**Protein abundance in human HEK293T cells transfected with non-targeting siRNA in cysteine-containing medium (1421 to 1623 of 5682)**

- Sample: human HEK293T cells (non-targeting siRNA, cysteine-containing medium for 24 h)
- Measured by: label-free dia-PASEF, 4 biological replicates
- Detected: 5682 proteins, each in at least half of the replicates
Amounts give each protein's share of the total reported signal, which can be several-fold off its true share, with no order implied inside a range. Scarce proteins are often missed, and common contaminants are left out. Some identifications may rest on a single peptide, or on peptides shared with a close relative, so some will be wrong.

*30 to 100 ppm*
symbol	protein name
ABRAXAS2	BRISC complex subunit Abraxas 2
ACAT2	Acetyl-CoA acetyltransferase, cytosolic
ADH5	Alcohol dehydrogenase class-3
ADI1	Acireductone dioxygenase
ADK	Adenosine kinase
AIF1L	Allograft inflammatory factor 1-like
ALDH9A1	4-trimethylaminobutyraldehyde dehydrogenase
ALDOC	Fructose-bisphosphate aldolase C
ANKRD54	Ankyrin repeat domain-containing protein 54
ARCN1	Coatomer subunit delta
ARHGEF2	Rho guanine nucleotide exchange factor 2
ARIH1	E3 ubiquitin-protein ligase ARIH1
ASRGL1	Isoaspartyl peptidase/L-asparaginase
ATG3	Ubiquitin-like-conjugating enzyme ATG3
ATP5MK	ATP synthase F(0) complex subunit k, mitochondrial
ATRX	Transcriptional regulator ATRX
AVEN	Cell death regulator Aven
BCL10	B-cell lymphoma/leukemia 10
BPNT1	3'(2'),5'-bisphosphate nucleotidase 1
BRD4	Bromodomain-containing protein 4
BUD13	BUD13 homolog
C1orf174	UPF0688 protein C1orf174
CCAR1	Cell division cycle and apoptosis regulator protein 1
CCDC137	Coiled-coil domain-containing protein 137
CCDC50	Coiled-coil domain-containing protein 50
CDC26	Anaphase-promoting complex subunit CDC26
CDK1	Cyclin-dependent kinase 1
CDK11B/CDK11A	Cyclin-dependent kinase 11B
CDKN2AIP	CDKN2A-interacting protein
CENPF	Centromere protein F
CEP55	Centrosomal protein of 55 kDa
CHRAC1	Chromatin accessibility complex protein 1
COTL1	Coactosin-like protein
COX19	Cytochrome c oxidase assembly protein COX19
CPNE3	Copine-3
CRCP	DNA-directed RNA polymerase III subunit RPC9
CSNK1E	Casein kinase I isoform epsilon
CSNK2B	Casein kinase II subunit beta
CTNND1	Catenin delta-1
CUEDC2	CUE domain-containing protein 2
CUL4B	Cullin-4B
CYB5B	Cytochrome b5 type B
DDOST	Dolichyl-diphosphooligosaccharide--protein glycosyltransferase 48 kDa subunit
DDX42	ATP-dependent RNA helicase DDX42
DDX5	Probable ATP-dependent RNA helicase DDX5
DHX15	ATP-dependent RNA helicase DHX15
DIDO1	Death-inducer obliterator 1
DLST	Dihydrolipoyllysine-residue succinyltransferase component of 2-oxoglutarate dehydrogenase complex, mitochondrial
DNAJB11	DnaJ homolog subfamily B member 11
DNAJB6	DnaJ homolog subfamily B member 6
DNAJC2	DnaJ homolog subfamily C member 2
DNAJC7	DnaJ homolog subfamily C member 7
DNMT1	DNA (cytosine-5)-methyltransferase 1
EAPP	E2F-associated phosphoprotein
EIF2S1	Eukaryotic translation initiation factor 2 subunit 1
EIF4ENIF1	Eukaryotic translation initiation factor 4E transporter
ENO2	Gamma-enolase
EPS15L1	Epidermal growth factor receptor substrate 15-like 1
EXOSC10	Exosome complex component 10
FAM114A2	Protein FAM114A2
FAM162A	Protein FAM162A
FANCE	Fanconi anemia group E protein
FHL3	Four and a half LIM domains protein 3
FKBP7	Peptidyl-prolyl cis-trans isomerase FKBP7
FLOT2	Flotillin-2
FUNDC2	FUN14 domain-containing protein 2
FXR1	RNA-binding protein FXR1
GATC	Glutamyl-tRNA(Gln) amidotransferase subunit C, mitochondrial
GCFC2	Intron Large complex component GCFC2
GDI1	Rab GDP dissociation inhibitor alpha
GGCT	Gamma-glutamylcyclotransferase
GLRX	Glutaredoxin-1
GLUL	Glutamine synthetase
GMPS	GMP synthase [glutamine-hydrolyzing]
GNAS	Guanine nucleotide-binding protein G(s) subunit alpha isoforms XLas
GOLGA2	Golgin subfamily A member 2
GOT1	Aspartate aminotransferase, cytoplasmic
GSKIP	GSK3B-interacting protein
GSS	Glutathione synthetase
GSTM3	Glutathione S-transferase Mu 3
GTF2F2	General transcription factor IIF subunit 2
HDAC2	Histone deacetylase 2
HEBP1	Heme-binding protein 1
HEXA	Beta-hexosaminidase subunit alpha
HMGN2	Non-histone chromosomal protein HMG-17
HNRNPUL2	Heterogeneous nuclear ribonucleoprotein U-like protein 2
INCENP	Inner centromere protein
IST1	IST1 homolog
ITGA5	Integrin alpha-5
KIF5B	Kinesin-1 heavy chain
LEMD3	Inner nuclear membrane protein Man1
LTA4H	Leukotriene A-4 hydrolase
MAPRE2	Microtubule-associated protein RP/EB family member 2
MAPT	Microtubule-associated protein tau
MAT2A	S-adenosylmethionine synthase isoform type-2
MAVS	Mitochondrial antiviral-signaling protein
MCM6	DNA replication licensing factor MCM6
MED11	Mediator of RNA polymerase II transcription subunit 11
MORF4L2	Mortality factor 4-like protein 2
MRE11	Double-strand break repair protein MRE11
MRPS12	Small ribosomal subunit protein uS12m
MRRF	Ribosome-recycling factor, mitochondrial
MRTFB	Myocardin-related transcription factor B
MYBBP1A	Myb-binding protein 1A
NAA10	N-alpha-acetyltransferase 10
NCOR1	Nuclear receptor corepressor 1
NDRG3	Protein NDRG3
NDUFS8	NADH dehydrogenase [ubiquinone] iron-sulfur protein 8, mitochondrial
NDUFV3	NADH dehydrogenase [ubiquinone] flavoprotein 3, mitochondrial
NELFA	Negative elongation factor A
NFATC2IP	NFATC2-interacting protein
NKRF	NF-kappa-B-repressing factor
NKTR	NK-tumor recognition protein
NSRP1	Nuclear speckle splicing regulatory protein 1
NUMB	Protein numb homolog
NUP43	Nucleoporin Nup43
OCIAD1	OCIA domain-containing protein 1
PACSIN2	Protein kinase C and casein kinase substrate in neurons protein 2
PAGR1	PAXIP1-associated glutamate-rich protein 1
PDCL3	Phosducin-like protein 3
PDRG1	p53 and DNA damage-regulated protein 1
PFAS	Phosphoribosylformylglycinamidine synthase
PFKL	ATP-dependent 6-phosphofructokinase, liver type
PFKM	ATP-dependent 6-phosphofructokinase, muscle type
PGRMC2	Membrane-associated progesterone receptor component 2
POLR1C	DNA-directed RNA polymerases I and III subunit RPAC1
POLR3K	DNA-directed RNA polymerase III subunit RPC10
PPIL4	Peptidyl-prolyl cis-trans isomerase-like 4
PPP1R10	Serine/threonine-protein phosphatase 1 regulatory subunit 10
PPP1R9A	Neurabin-1
PPP1R9B	Neurabin-2
PPP2CB	Serine/threonine-protein phosphatase 2A catalytic subunit beta isoform
PPWD1	Peptidylprolyl isomerase domain and WD repeat-containing protein 1
PRMT5	Protein arginine N-methyltransferase 5
PROCR	Endothelial protein C receptor
PRPF3	U4/U6 small nuclear ribonucleoprotein Prp3
PRPSAP2	Phosphoribosyl pyrophosphate synthase-associated protein 2
PRRC2B	Protein PRRC2B
PSMB4	Proteasome subunit beta type-4
PSMB5	Proteasome subunit beta type-5
PSMC1	26S proteasome regulatory subunit 4
PSMC5	26S proteasome regulatory subunit 8
PSMD3	26S proteasome non-ATPase regulatory subunit 3
PSMD6	26S proteasome non-ATPase regulatory subunit 6
PYGL	Glycogen phosphorylase, liver form
RABEP1	Rab GTPase-binding effector protein 1
RAMACL	RNA guanine-N7 methyltransferase-activating subunit-like protein
RARS1	Arginine--tRNA ligase, cytoplasmic
RBM12B	RNA-binding protein 12B
RBM39	RNA-binding protein 39
RBM42	RNA-binding protein 42
RCC2	Protein RCC2
RGS10	Regulator of G-protein signaling 10
RNPEP	Aminopeptidase B
RPL18A	Large ribosomal subunit protein eL20
RPN1	Dolichyl-diphosphooligosaccharide--protein glycosyltransferase subunit 1
RPRD2	Regulation of nuclear pre-mRNA domain-containing protein 2
RPS26	Small ribosomal subunit protein eS26
RRM2	Ribonucleoside-diphosphate reductase subunit M2
SAE1	SUMO-activating enzyme subunit 1
SCAF11	Protein SCAF11
SEC24B	Protein transport protein Sec24B
SEC61B	Protein transport protein Sec61 subunit beta
SMARCE1	SWI/SNF-related matrix-associated actin-dependent regulator of chromatin subfamily E member 1
SND1	Staphylococcal nuclease domain-containing protein 1
SNX15	Sorting nexin-15
SNX3	Sorting nexin-3
SPEN	Msx2-interacting protein
SRA1	Steroid receptor RNA activator 1
SREK1IP1	Protein SREK1IP1
SRPRB	Signal recognition particle receptor subunit beta
STK26	Serine/threonine-protein kinase 26
SUPT5H	Transcription elongation factor SPT5
SUPT6H	Transcription elongation factor SPT6
SVBP	Small vasohibin-binding protein
SYNCRIP	Heterogeneous nuclear ribonucleoprotein Q
TFIP11	Tuftelin-interacting protein 11
THOC2	THO complex subunit 2
THOC7	THO complex subunit 7
THUMPD1	THUMP domain-containing protein 1
TIAL1	Nucleolysin TIAR
TMEM263	Transmembrane protein 263
TNKS1BP1	182 kDa tankyrase-1-binding protein
TOMM34	Mitochondrial import receptor subunit TOM34
TSG101	Tumor susceptibility gene 101 protein
TSN	Translin
TUBA1A	Tubulin alpha-1A chain
TUBB2A	Tubulin beta-2A chain
TUFM	Elongation factor Tu, mitochondrial
TXNDC9	Thioredoxin domain-containing protein 9
UBR4	E3 ubiquitin-protein ligase UBR4
UCK2	Uridine-cytidine kinase 2
UIMC1	BRCA1-A complex subunit RAP80
USF1	Upstream stimulatory factor 1
VAMP2	Vesicle-associated membrane protein 2
VASP	Vasodilator-stimulated phosphoprotein
WAPL	Wings apart-like protein homolog
WDHD1	WD repeat and HMG-box DNA-binding protein 1
WDR33	pre-mRNA 3' end processing protein WDR33
XRCC4	DNA repair protein XRCC4
ZC3HAV1	Zinc finger CCCH-type antiviral protein 1
ZFP91	E3 ubiquitin-protein ligase ZFP91
ZNF593	Zinc finger protein 593